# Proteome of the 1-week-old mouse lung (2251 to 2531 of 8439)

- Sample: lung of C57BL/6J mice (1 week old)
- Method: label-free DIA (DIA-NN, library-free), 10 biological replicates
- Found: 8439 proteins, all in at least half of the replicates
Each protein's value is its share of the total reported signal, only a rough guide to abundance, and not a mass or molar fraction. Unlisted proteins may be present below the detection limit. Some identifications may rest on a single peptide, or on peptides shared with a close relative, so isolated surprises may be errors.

| gene name | description | abundance (ppm) | detected in |
| --- | --- | --- | --- |
| Nradd | Death domain-containing membrane protein NRADD | 46 | 10/10 |
| Palm | Paralemmin-1 | 46 | 10/10 |
| Pym1 | Partner of Y14 and mago | 46 | 10/10 |
| Sh3pxd2b | SH3 and PX domain-containing protein 2B | 46 | 10/10 |
| Osbp | Oxysterol-binding protein 1 | 46 | 10/10 |
| Dnm1 | Dynamin-1 | 46 | 10/10 |
| Plpbp | Pyridoxal phosphate homeostasis protein | 46 | 10/10 |
| Lsm14a | Protein LSM14 homolog A | 46 | 10/10 |
| Prpf31 | U4/U6 small nuclear ribonucleoprotein Prp31 | 46 | 10/10 |
| Loxl1 | Lysyl oxidase homolog 1 | 46 | 10/10 |
| BC034090 | cDNA sequence BC034090 | 46 | 10/10 |
| Creld2 | Protein disulfide isomerase Creld2 | 46 | 10/10 |
| Dnajb1 | DnaJ homolog subfamily B member 1 | 46 | 10/10 |
| Lamc2 | Laminin subunit gamma-2 | 46 | 10/10 |
| Gmip | GEM-interacting protein | 46 | 10/10 |
| Synj2bp | Synaptojanin-2-binding protein | 46 | 10/10 |
| Nek7 | Serine/threonine-protein kinase Nek7 | 46 | 10/10 |
| Glyr1 | Cytokine-like nuclear factor N-PAC | 46 | 10/10 |
| Pld3 | 5'-3' exonuclease PLD3 | 46 | 10/10 |
| Sdc1 | Syndecan-1 | 46 | 10/10 |
| Parvb | Beta-parvin | 46 | 10/10 |
| Atp6ap1 | V-type proton ATPase subunit S1 | 46 | 10/10 |
| Hipk3 | Homeodomain-interacting protein kinase 3 | 46 | 10/10 |
| Map2k3 | Dual specificity mitogen-activated protein kinase kinase 3 | 46 | 10/10 |
| Homer3 | Homer protein homolog 3 | 46 | 10/10 |
| Cisd1 | CDGSH iron-sulfur domain-containing protein 1 | 46 | 10/10 |
| Ndufab1 | Acyl carrier protein, mitochondrial | 46 | 10/10 |
| Snrpb2 | U2 small nuclear ribonucleoprotein B'' | 46 | 10/10 |
| Ahsp | Alpha-hemoglobin-stabilizing protein | 46 | 10/10 |
| Kif13b | Kinesin family member 13B | 46 | 10/10 |
| Ppp2r5c | Serine/threonine-protein phosphatase 2A 56 kDa regulatory subunit gamma isoform | 46 | 10/10 |
| Casp8 | Caspase-8 | 46 | 10/10 |
| Mgll | Monoglyceride lipase | 46 | 10/10 |
| Sarg | Specifically androgen-regulated gene protein | 46 | 10/10 |
| Tfam | Transcription factor A, mitochondrial | 46 | 10/10 |
| Cpt2 | Carnitine O-palmitoyltransferase 2, mitochondrial | 46 | 10/10 |
| G3bp2 | Ras GTPase-activating protein-binding protein 2 | 46 | 10/10 |
| Obscn | Obscurin | 46 | 9/10 |
| Emc1 | ER membrane protein complex subunit 1 | 45 | 10/10 |
| Igkv1-110 | Immunoglobulin kappa variable 1-99 | 45 | 10/10 |
| Msra | Mitochondrial peptide methionine sulfoxide reductase | 45 | 10/10 |
| Chmp1a | Charged multivesicular body protein 1a | 45 | 10/10 |
| Cpsf3 | Cleavage and polyadenylation specificity factor subunit 3 | 45 | 10/10 |
| Rbp3 | Retinol-binding protein 3 | 45 | 6/10 |
| Mta1 | Metastasis-associated protein MTA1 | 45 | 10/10 |
| Map1b | Microtubule-associated protein 1B | 45 | 10/10 |
| Nif3l1 | NIF3-like protein 1 | 45 | 10/10 |
| Scgb3a2 | Secretoglobin family 3A member 2 | 45 | 10/10 |
| Nudcd2 | NudC domain-containing protein 2 | 45 | 10/10 |
| Gdpd1 | Lysophospholipase D GDPD1 | 45 | 10/10 |
| Fblim1 | Filamin-binding LIM protein 1 | 45 | 10/10 |
| Sgpl1 | Sphingosine-1-phosphate lyase 1 | 45 | 10/10 |
| Ndufa6 | NADH dehydrogenase [ubiquinone] 1 alpha subcomplex subunit 6 | 45 | 10/10 |
| Dcun1d1 | DCN1-like protein 1 | 45 | 10/10 |
| Trappc4 | Trafficking protein particle complex subunit 4 | 45 | 10/10 |
| Ank3 | Ankyrin-3 | 45 | 10/10 |
| Fnta | Protein farnesyltransferase/geranylgeranyltransferase type-1 subunit alpha | 45 | 10/10 |
| Atp6v1d | V-type proton ATPase subunit D | 45 | 10/10 |
| Nup98 | Nuclear pore complex protein Nup98-Nup96 | 45 | 10/10 |
| Ndnf | Protein NDNF | 45 | 10/10 |
| Anapc2 | Anaphase-promoting complex subunit 2 | 45 | 10/10 |
| Siah1a/Siah1b | E3 ubiquitin-protein ligase SIAH1A | 45 | 10/10 |
| Nxf1 | Nuclear RNA export factor 1 | 45 | 10/10 |
| Man2c1 | Alpha-mannosidase 2C1 | 45 | 10/10 |
| Fam136a | Protein FAM136A | 45 | 10/10 |
| Rala | Ras-related protein Ral-A | 45 | 10/10 |
| Ap1s1 | AP-1 complex subunit sigma-1A | 45 | 10/10 |
| Ambp | Protein AMBP | 45 | 10/10 |
| Itih2 | Inter-alpha-trypsin inhibitor heavy chain H2 | 45 | 10/10 |
| Tsfm | Elongation factor Ts, mitochondrial | 45 | 10/10 |
| Slc25a13 | Electrogenic aspartate/glutamate antiporter SLC25A13, mitochondrial | 45 | 10/10 |
| Islr | Immunoglobulin superfamily containing leucine-rich repeat protein | 45 | 10/10 |
| Armc10 | Armadillo repeat-containing protein 10 | 45 | 10/10 |
| Fkbp8 | Peptidyl-prolyl cis-trans isomerase FKBP8 | 45 | 10/10 |
| Ide | Insulin-degrading enzyme | 44 | 10/10 |
| Rnaset2a/Rnaset2b | Ribonuclease T2-A | 44 | 10/10 |
| Sanbr | SANT and BTB domain regulator of class switch recombination | 44 | 9/10 |
| Arpc5l | Actin-related protein 2/3 complex subunit 5-like protein | 44 | 10/10 |
| Atp2c1 | Calcium-transporting ATPase type 2C member 1 | 44 | 10/10 |
| Nolc1 | Nucleolar and coiled-body phosphoprotein 1 | 44 | 10/10 |
| Mapk6 | Mitogen-activated protein kinase 6 | 44 | 10/10 |
| Alox5ap | Arachidonate 5-lipoxygenase-activating protein | 44 | 10/10 |
| Sec24b | Sec24-related gene family, member B (S. cerevisiae) | 44 | 10/10 |
| Sar1a | Small COPII coat GTPase SAR1A | 44 | 10/10 |
| Babam2 | BRISC and BRCA1-A complex member 2 | 44 | 10/10 |
| Dctn6 | Dynactin subunit 6 | 44 | 10/10 |
| Dctn5 | Dynactin subunit 5 | 44 | 10/10 |
| Tes | Testin | 44 | 10/10 |
| Map3k20 | Mitogen-activated protein kinase kinase kinase 20 | 44 | 10/10 |
| Ifitm2 | Interferon-induced transmembrane protein 2 | 44 | 10/10 |
| Trim25 | E3 ubiquitin/ISG15 ligase TRIM25 | 44 | 10/10 |
| Cpox | Oxygen-dependent coproporphyrinogen-III oxidase, mitochondrial | 44 | 10/10 |
| Mecp2 | Methyl-CpG-binding protein 2 | 44 | 10/10 |
| Plpp1 | Phospholipid phosphatase 1 | 44 | 10/10 |
| Scaf8 | SR-related and CTD-associated factor 8 | 44 | 10/10 |
| Nrp1 | Neuropilin-1 | 44 | 10/10 |
| Creg1 | Protein CREG1 | 44 | 10/10 |
| Tmed4 | Transmembrane emp24 domain-containing protein 4 | 44 | 10/10 |
| Nudt16l1 | Tudor-interacting repair regulator protein | 44 | 10/10 |
| Ube2d1 | Ubiquitin-conjugating enzyme E2 D1 | 44 | 10/10 |
| Atp6v0a1 | V-type proton ATPase 116 kDa subunit a 1 | 44 | 10/10 |
| Stx4 | Syntaxin-4 | 44 | 10/10 |
| Pfkfb2 | 6-phosphofructo-2-kinase/fructose-2,6-bisphosphatase 2 | 44 | 10/10 |
| Dusp3 | Dual specificity protein phosphatase 3 | 44 | 10/10 |
| Fkbp15 | FK506-binding protein 15 | 44 | 10/10 |
| Cul3 | Cullin-3 | 44 | 10/10 |
| Cd2ap | CD2-associated protein | 44 | 10/10 |
| Slc22a6 | Solute carrier family 22 member 6 | 44 | 7/10 |
| Nudt2 | Bis(5'-nucleosyl)-tetraphosphatase [asymmetrical] | 43 | 10/10 |
| Bcl2l13 | Bcl-2-like protein 13 | 43 | 10/10 |
| Agpat3 | 1-acyl-sn-glycerol-3-phosphate acyltransferase gamma | 43 | 10/10 |
| Cbfb | Core-binding factor subunit beta | 43 | 10/10 |
| Pdcl3 | Phosducin-like protein 3 | 43 | 10/10 |
| Fstl1 | Follistatin-related protein 1 | 43 | 10/10 |
| Smtn | Smoothelin | 43 | 10/10 |
| Traf3ip2 | E3 ubiquitin ligase TRAF3IP2 | 43 | 10/10 |
| Cfdp1 | Craniofacial development protein 1 | 43 | 10/10 |
| Cmpk2 | UMP-CMP kinase 2, mitochondrial | 43 | 10/10 |
| Tsnax | Translin-associated protein X | 43 | 10/10 |
| Sqor | Sulfide:quinone oxidoreductase, mitochondrial | 43 | 10/10 |
| Hmbs | Porphobilinogen deaminase | 43 | 10/10 |
| Gatad2a | Transcriptional repressor p66 alpha | 43 | 10/10 |
| Larp7 | La-related protein 7 | 43 | 10/10 |
| Fdps | Farnesyl pyrophosphate synthase | 43 | 10/10 |
| Ckap5 | Cytoskeleton-associated protein 5 | 43 | 10/10 |
| Scpep1 | Retinoid-inducible serine carboxypeptidase | 43 | 10/10 |
| Ndufa5 | NADH dehydrogenase [ubiquinone] 1 alpha subcomplex subunit 5 | 43 | 10/10 |
| Dock7 | Dedicator of cytokinesis protein 7 | 43 | 10/10 |
| Ptprm | Receptor-type tyrosine-protein phosphatase mu | 43 | 10/10 |
| Tmem123 | Porimin | 43 | 10/10 |
| Gls | Glutaminase kidney isoform, mitochondrial | 43 | 10/10 |
| Pabpc4 | Polyadenylate-binding protein | 43 | 10/10 |
| Mrpl12 | Large ribosomal subunit protein bL12m | 43 | 10/10 |
| Dnttip1 | Deoxynucleotidyltransferase terminal-interacting protein 1 | 43 | 10/10 |
| Lcn2 | Neutrophil gelatinase-associated lipocalin | 43 | 10/10 |
| Adprs | ADP-ribosylhydrolase ARH3 | 43 | 10/10 |
| Exoc7 | Exocyst complex component 7 | 43 | 10/10 |
| Eps15 | Epidermal growth factor receptor substrate 15 | 43 | 10/10 |
| Ube2e3 | Ubiquitin-conjugating enzyme E2 E3 | 43 | 10/10 |
| Cnot1 | CCR4-NOT transcription complex subunit 1 | 43 | 10/10 |
| Dcaf8 | DDB1- and CUL4-associated factor 8 | 43 | 10/10 |
| Dguok | Deoxyguanosine kinase, mitochondrial | 43 | 10/10 |
| Glyctk | Glycerate kinase | 43 | 10/10 |
| Amdhd2 | N-acetylglucosamine-6-phosphate deacetylase | 43 | 10/10 |
| Ddx42 | ATP-dependent RNA helicase DDX42 | 43 | 10/10 |
| Gtpbp1 | GTP-binding protein 1 | 43 | 10/10 |
| Pum1 | Pumilio homolog 1 | 43 | 10/10 |
| Ndufs6 | NADH dehydrogenase [ubiquinone] iron-sulfur protein 6, mitochondrial | 43 | 10/10 |
| Plk1 | Serine/threonine-protein kinase PLK1 | 43 | 10/10 |
| Ei24 | Etoposide-induced protein 2.4 | 43 | 10/10 |
| Cyth1 | Cytohesin-1 | 42 | 10/10 |
| Micos13 | MICOS complex subunit MIC13 | 42 | 10/10 |
| Cul4a | Cullin-4A | 42 | 10/10 |
| Glb1 | Beta-galactosidase | 42 | 10/10 |
| Atp6v1c1 | V-type proton ATPase subunit C 1 | 42 | 10/10 |
| Git2 | ARF GTPase-activating protein GIT2 | 42 | 10/10 |
| Commd9 | COMM domain-containing protein 9 | 42 | 10/10 |
| Zranb2 | Zinc finger Ran-binding domain-containing protein 2 | 42 | 10/10 |
| Nsun2 | RNA cytosine C(5)-methyltransferase NSUN2 | 42 | 10/10 |
| Plbd2 | Putative phospholipase B-like 2 | 42 | 10/10 |
| Slc27a3 | Long-chain fatty acid transport protein 3 | 42 | 10/10 |
| Cldn3 | Claudin-3 | 42 | 10/10 |
| Lrrc38 | Leucine-rich repeat-containing protein 38 | 42 | 10/10 |
| H2-Q10 | H-2 class I histocompatibility antigen, Q10 alpha chain | 42 | 10/10 |
| Ptprs | Receptor-type tyrosine-protein phosphatase S | 42 | 10/10 |
| Mfge8 | Lactadherin | 42 | 10/10 |
| Bicd2 | Protein bicaudal D homolog 2 | 42 | 10/10 |
| Srpra | Signal recognition particle receptor subunit alpha | 42 | 10/10 |
| Ndufv3 | NADH dehydrogenase [ubiquinone] flavoprotein 3, mitochondrial | 42 | 10/10 |
| Gabpa | GA-binding protein alpha chain | 42 | 10/10 |
| Polr2a | DNA-directed RNA polymerase II subunit RPB1 | 42 | 10/10 |
| Ag2 | Uncharacterized protein C11orf96 homolog | 42 | 10/10 |
| Uckl1 | Uridine-cytidine kinase-like 1 | 42 | 10/10 |
| Tom1l2 | TOM1-like protein 2 | 42 | 10/10 |
| Vapb | Vesicle-associated membrane protein-associated protein B | 42 | 10/10 |
| Coro7 | Coronin-7 | 42 | 10/10 |
| Thoc2 | THO complex subunit 2 | 42 | 10/10 |
| Flot1 | Flotillin-1 | 42 | 10/10 |
| Fmnl3 | Formin-like protein 3 | 42 | 10/10 |
| Rhot1 | Mitochondrial Rho GTPase 1 | 42 | 10/10 |
| Scamp3 | Secretory carrier-associated membrane protein 3 | 42 | 10/10 |
| Srsf11 | Serine and arginine-rich-splicing factor 11 | 42 | 10/10 |
| Col15a1 | Collagen alpha-1(XV) chain | 41 | 10/10 |
| Bola1 | BolA-like protein 1 | 41 | 10/10 |
| Ubl4a | Ubiquitin-like protein 4A | 41 | 10/10 |
| Gclc | Glutamate--cysteine ligase catalytic subunit | 41 | 10/10 |
| Tram1 | Translocating chain-associated membrane protein 1 | 41 | 10/10 |
| Rbm10 | RNA-binding protein 10 | 41 | 10/10 |
| Stag2 | Cohesin subunit SA-2 | 41 | 10/10 |
| Aoc3 | Amine oxidase [copper-containing] 3 | 41 | 10/10 |
| Phldb2 | Pleckstrin homology-like domain family B member 2 | 41 | 10/10 |
| Ythdf3 | YTH domain-containing family protein 3 | 41 | 10/10 |
| Ik | Protein Red | 41 | 10/10 |
| Polr3f | DNA-directed RNA polymerase III subunit RPC6 | 41 | 10/10 |
| Denr | Density-regulated protein | 41 | 10/10 |
| Ppig | Peptidyl-prolyl cis-trans isomerase G | 41 | 10/10 |
| Thumpd1 | THUMP domain-containing protein 1 | 41 | 10/10 |
| Ppp1r9b | Neurabin-2 | 41 | 10/10 |
| Lrrfip1 | Leucine-rich repeat flightless-interacting protein 1 | 41 | 10/10 |
| Tspan9 | Tetraspanin-9 | 41 | 10/10 |
| Sh3glb2 | Endophilin-B2 | 41 | 10/10 |
| mt-Nd3 | NADH-ubiquinone oxidoreductase chain 3 | 41 | 10/10 |
| Cst3 | Cystatin-C | 41 | 10/10 |
| Cmas | N-acylneuraminate cytidylyltransferase | 41 | 10/10 |
| Plpp3 | Phospholipid phosphatase 3 | 41 | 10/10 |
| Sfxn1 | Sideroflexin-1 | 41 | 10/10 |
| Rpa1 | Replication protein A 70 kDa DNA-binding subunit | 41 | 10/10 |
| Lipa | Lysosomal acid lipase/cholesteryl ester hydrolase | 41 | 10/10 |
| Slmap | Sarcolemmal membrane-associated protein | 41 | 10/10 |
| Fndc3b | Fibronectin type III domain-containing protein 3B | 41 | 10/10 |
| Rraga | Ras-related GTP-binding protein A | 41 | 10/10 |
| Nhp2 | H/ACA ribonucleoprotein complex subunit 2 | 41 | 10/10 |
| Bsn | Protein bassoon | 41 | 10/10 |
| Ap3d1 | AP-3 complex subunit delta-1 | 41 | 10/10 |
| Stub1 | E3 ubiquitin-protein ligase CHIP | 41 | 10/10 |
| Wbp11 | WW domain-binding protein 11 | 41 | 10/10 |
| Cnot3 | CCR4-NOT transcription complex subunit 3 | 41 | 10/10 |
| Mki67 | Proliferation marker protein Ki-67 | 41 | 10/10 |
| Ptpn6 | Tyrosine-protein phosphatase non-receptor type 6 | 40 | 10/10 |
| Nxt1 | NTF2-related export protein 1 | 40 | 10/10 |
| Mpi | Mannose-6-phosphate isomerase | 40 | 10/10 |
| Dmd | Dystrophin | 40 | 10/10 |
| Ndufa4l2 | NADH dehydrogenase [ubiquinone] 1 alpha subcomplex subunit 4-like 2 | 40 | 10/10 |
| Camk1 | Calcium/calmodulin-dependent protein kinase type 1 | 40 | 10/10 |
| Smap1 | Stromal membrane-associated protein 1 | 40 | 10/10 |
| Nisch | Nischarin | 40 | 10/10 |
| Rufy1 | RUN and FYVE domain-containing protein 1 | 40 | 10/10 |
| Emc8 | ER membrane protein complex subunit 8 | 40 | 10/10 |
| Larp1 | La-related protein 1 | 40 | 10/10 |
| Napg | Gamma-soluble NSF attachment protein | 40 | 10/10 |
| Mov10 | Putative helicase MOV-10 | 40 | 10/10 |
| Hspa4l | Heat shock 70 kDa protein 4L | 40 | 10/10 |
| Lnx1 | E3 ubiquitin-protein ligase LNX | 40 | 10/10 |
| Ap3s1 | AP-3 complex subunit sigma-1 | 40 | 10/10 |
| Nipsnap3b | Protein NipSnap homolog 3B | 40 | 10/10 |
| Mdk | Midkine | 40 | 10/10 |
| Ighg3 | Immunoglobulin heavy constant gamma 3 | 40 | 10/10 |
| Tinagl1 | Tubulointerstitial nephritis antigen-like | 40 | 10/10 |
| Mfsd10 | Major facilitator superfamily domain-containing protein 10 | 40 | 10/10 |
| Rbm17 | Splicing factor 45 | 40 | 10/10 |
| Trmt112 | Multifunctional methyltransferase subunit TRM112-like protein | 40 | 10/10 |
| Acad8 | Isobutyryl-CoA dehydrogenase, mitochondrial | 40 | 10/10 |
| Xpo7 | Exportin-7 | 40 | 10/10 |
| Kif2a | Kinesin-like protein KIF2A | 40 | 10/10 |
| Cyp20a1 | Cytochrome P450 20A1 | 40 | 10/10 |
| Cmtr1 | Cap-specific mRNA (nucleoside-2'-O-)-methyltransferase 1 | 40 | 10/10 |
| Ptpn1 | Tyrosine-protein phosphatase non-receptor type 1 | 40 | 10/10 |
| Ptpn9 | Tyrosine-protein phosphatase non-receptor type 9 | 40 | 10/10 |
| Dock9 | Dedicator of cytokinesis protein 9 | 40 | 10/10 |
| Mpo | Myeloperoxidase | 40 | 10/10 |
| Metap1 | Methionine aminopeptidase 1 | 40 | 10/10 |
| Mapre3 | Microtubule-associated protein RP/EB family member 3 | 40 | 10/10 |
| Nup153 | Nuclear pore complex protein Nup153 | 40 | 10/10 |
| Atp6v1g1 | V-type proton ATPase subunit G 1 | 40 | 10/10 |
| D8Ertd738e | Leydig cell tumor 10 kDa protein homolog | 40 | 10/10 |
| Gfpt1 | Glutamine--fructose-6-phosphate aminotransferase [isomerizing] 1 | 40 | 10/10 |
| Igbp1 | Immunoglobulin-binding protein 1 | 40 | 10/10 |
| Ncoa5 | Nuclear receptor coactivator 5 | 40 | 10/10 |
| Fdx1 | Adrenodoxin, mitochondrial | 39 | 10/10 |
| Faf1 | FAS-associated factor 1 | 39 | 10/10 |
| Cdk1 | Cyclin-dependent kinase 1 | 39 | 10/10 |
| Afg3l2 | Mitochondrial inner membrane m-AAA protease component AFG3L2 | 39 | 10/10 |
| Prkar2b | cAMP-dependent protein kinase type II-beta regulatory subunit | 39 | 10/10 |
| Myzap | Myocardial zonula adherens protein | 39 | 10/10 |
| Pbrm1 | Protein polybromo-1 | 39 | 10/10 |
| Ndufb4 | NADH dehydrogenase [ubiquinone] 1 beta subcomplex subunit 4 | 39 | 10/10 |
| Cds2 | Phosphatidate cytidylyltransferase 2 | 39 | 10/10 |
| Thbs3 | Thrombospondin-3 | 39 | 10/10 |
| Sptlc2 | Serine palmitoyltransferase 2 | 39 | 10/10 |
| Eif1a | Eukaryotic translation initiation factor 1A | 39 | 10/10 |
| Acaca | Acetyl-CoA carboxylase 1 | 39 | 10/10 |
| Smarcb1 | SWI/SNF-related matrix-associated actin-dependent regulator of chromatin subfamily B member 1 | 39 | 10/10 |
| Copz2 | Coatomer subunit zeta-2 | 39 | 10/10 |
| Acss1 | Acetyl-coenzyme A synthetase 2-like, mitochondrial | 39 | 10/10 |
| Xdh | Xanthine dehydrogenase/oxidase | 39 | 10/10 |
| Timm44 | Mitochondrial import inner membrane translocase subunit TIM44 | 39 | 10/10 |
| Gstz1 | Maleylacetoacetate isomerase | 39 | 10/10 |
| Pin4 | Peptidyl-prolyl cis-trans isomerase NIMA-interacting 4 | 39 | 10/10 |
| Pvr | Poliovirus receptor | 39 | 10/10 |
| Zfp334 | Zinc finger protein 334 | 39 | 7/10 |
| Map1s | Microtubule-associated protein 1S | 39 | 10/10 |